**Arabidopsis thaliana Riboflavin biosynthesis protein PYRD, chloroplastic (PYRD)**

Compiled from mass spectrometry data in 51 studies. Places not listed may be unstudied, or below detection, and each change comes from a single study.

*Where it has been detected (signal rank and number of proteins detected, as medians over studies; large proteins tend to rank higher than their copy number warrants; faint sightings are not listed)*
• mature pollen [no. 720 of 3700 (1 study)]
• dry seed [no. 650 of 2800 (1 study)]
• cultured cells [no. 1000 of 5100 (2 studies, 1000 to 1100)]
• embryo [no. 710 of 1900 (1 study)]
• cell suspension culture [no. 1200 of 4800 (1 study)]
• seed [no. 1500 of 4600 (2 studies, 900 to 2000)]
• root [no. 1900 of 6200 (4 studies, 1300 to 2600)]
• seedling [no. 1800 of 4900 (13 studies, middle half 1500 to 2300)]
• leaf [no. 1500 of 3100 (8 studies, middle half 1300 to 1900)]
• whole plant [no. 1900 of 4600 (5 studies, 1500 to 7100)]
• rosette [no. 1600 of 3100 (4 studies, 930 to 2200)]
• leaf epidermis [no. 1800 of 3700 (1 study)]
• shoot [no. 1900 of 3700 (3 studies, 1500 to 2400)]
• seedling (Arabidopsis thaliana with Actinacidiphila cocklensis) [no. 1600 of 2400 (1 study)]
• seedling (Arabidopsis thaliana with Actinacidiphila bryophytorum) [no. 1600 of 2400 (1 study)]
• leaf epidermis (Arabidopsis thaliana with Fusarium graminearum) [no. 2300 of 3600 (1 study)]

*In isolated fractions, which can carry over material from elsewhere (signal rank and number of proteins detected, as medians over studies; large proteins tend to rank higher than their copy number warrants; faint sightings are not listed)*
• leaf, ammonium sulfate fraction [no. 330 of 1300 (1 study)]
• seed, polysomes [no. 780 of 5300 (1 study)]
• seed, monosomes [no. 1500 of 6300 (1 study)]

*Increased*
• 3-day-old Arabidopsis thaliana seedlings; bpg2-2 mutant vs wild type: 2.8× (n=3)
• 3-day-old Arabidopsis thaliana seedlings; heterozygous uS10c deletion vs wild type: 2.3× (n=3)
• 3-day-old Arabidopsis thaliana seedlings; bpg2 mutant with heterozygous uS10c deletion vs wild type: 2.4× (n=3)
• rof1 rof2 double mutant Arabidopsis thaliana seedlings vs wild-type Arabidopsis thaliana seedlings; rof1 rof2 double mutant vs wild type, both at 22 °C: 2.2× (n=3)
• 6-day-old Arabidopsis thaliana Col-0 seedlings; lincomycin vs untreated, in Col-0: 4.7× (n=3)
• 6-day-old Arabidopsis thaliana gun1-102 mutant seedlings; lincomycin vs untreated, in gun1-102 mutant: 2× (n=3)
• 8-day-old dark-grown seedlings of Arabidopsis thaliana; lon1-1 mutant vs wild type Col-0: 1.5× (n=3)

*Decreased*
• Arabidopsis thaliana suspension cell cultures; phosphate vs phosphate-starved: 1.6× (n=4)
• Arabidopsis thaliana suspension cell cultures; phosphate vs phosphite: 1.5× (n=4)
• leaves of hydroponically grown Arabidopsis thaliana plants carrying dexamethasone-inducible HvCKX2 (DEX:CKX); cold (5 °C, 7 days) in the dark vs 20 °C at standard light, both with dexamethasone: 2.6×

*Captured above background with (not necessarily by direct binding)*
• mitochondria from flower buds of Arabidopsis thaliana expressing the IMTACT construct; IMTACT affinity-purified vs crude mitochondrial fraction, flower buds: 2.3× (n=4)
• streptavidin pull-downs of mitochondria from Arabidopsis thaliana root cell cultures; MTF BirA mitochondrial pull-down vs wild-type control pull-down: 2× (n=3)